## Small molecules in feces of Swiss Webster mice mono-colonized with Clostridium sporogenes

Adult male germ-free Swiss Webster mice were colonized with Clostridium sporogenes alone and kept on standard chow for four weeks before feces were collected. C. sporogenes is an anaerobe that ferments amino acids by Stickland reactions and converts aromatic amino acids into products such as indolepropionic acid. Fecal metabolites were measured by hydrophilic interaction chromatography with positive-mode mass spectrometry using a library of authentic standards.

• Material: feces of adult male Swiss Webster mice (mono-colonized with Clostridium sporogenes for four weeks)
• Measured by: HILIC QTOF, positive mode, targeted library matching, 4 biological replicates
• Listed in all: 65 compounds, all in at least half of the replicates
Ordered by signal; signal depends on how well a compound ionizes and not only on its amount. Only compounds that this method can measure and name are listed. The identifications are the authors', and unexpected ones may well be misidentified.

• Creatinine
• Choline
• Raffinose
• Betaine
• Glutamic acid
• Leucine or Norleucine
• Creatine
• Phenylalanine
• Glycerophosphocholine
• N6,N6,N6-Trimethyllysine
• Taurocholic acid
• Histidine
• Linolenic acid
• Allo-isoleucine or Isoleucine
• Aspartyl-phenylalanine
• Glutamine
• Arginine
• Lysine
• 1-Methylnicotinamide
• Histamine
• Carnitine
• Methionine
• Proline
• Lactose
• N,N-Dimethylglycine
• Cadaverine
• Tauroursodeoxycholic acid
• N-Acetyllysine
• Asparagine
• Arabitol
• Tryptophan
• Ferulic acid
• Aspartic acid
• Nicotinamide
• Cortisone
• Trigonelline
• Spermine
• Methylnicotinic acid
• Indolepropionic acid
• Biliverdin
• Adipic acid
• Glucosamine
• 5,6-Dihydrothymine
• 5-Methoxyindole-3-acetic acid
• N-Methyl-aspartic acid
• 5-Valerolactone
• Catechol
• Imidazoleacetic acid
• Agmatine
• 2-Aminophenol
• 5-Hydroxylysine
• Riboflavin
• 3-Hydroxyanthranilic acid or Salicylhydroxamic acid
• Cortisol
• Ornithine
• Carnosine
• 3-Hydroxyphenylacetic acid
• 5-Methylcytosine
• Homocitrulline
• Ursocholic acid
• 2-Deoxyglucose or 6-Deoxygalactose
• Diethylmalonic acid
• Cinnamic acid
• Melatonin
• Resveratrol

Creatinine leads this list, well ahead of choline. Indolepropionic acid, the reductive product of tryptophan made by this species, is detected. Taurocholic acid and the chow-derived sugars raffinose and lactose are also present.